Arabidopsis thaliana UBC14 (Ubiquitin-conjugating enzyme E2 14)

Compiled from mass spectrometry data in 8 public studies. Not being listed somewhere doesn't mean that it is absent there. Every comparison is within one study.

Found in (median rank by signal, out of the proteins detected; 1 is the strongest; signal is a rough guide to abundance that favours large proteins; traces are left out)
  seedling — #2800 of 6100 (3 studies, 2100 to 4600)
  cultured cells — #2400 of 3500 (1 study)
  cell suspension culture — #3000 of 4800 (1 study)
  whole plant — #5500 of 8500 (2 studies, 4300 to 6700)

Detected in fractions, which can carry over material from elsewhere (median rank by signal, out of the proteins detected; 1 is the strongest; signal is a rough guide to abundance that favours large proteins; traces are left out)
  cell suspension culture, soluble fraction — #530 of 6000 (1 study)

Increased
  nitrogen starvation vs control with nitrogen, in atg5 knockout, in Arabidopsis thaliana plants: 2.6-fold (n=4)

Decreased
  carbon starvation vs control with carbon, in Arabidopsis thaliana Col-0 plants: 2.8-fold (n=4)
  carbon starvation vs control with carbon, in atg5 knockout, in Arabidopsis thaliana plants: 2.1-fold (n=4)
  carbon starvation vs control with carbon, in atg7 knockout, in Arabidopsis thaliana plants: 2.7-fold (n=4)
  carbon starvation vs control with carbon, in atg8 nine-gene mutant, in Arabidopsis thaliana plants: 2-fold (n=4)
  nitrogen starvation vs control with nitrogen, in atg8 nine-gene mutant, in Arabidopsis thaliana plants: quantified only in atg8 control (n=4)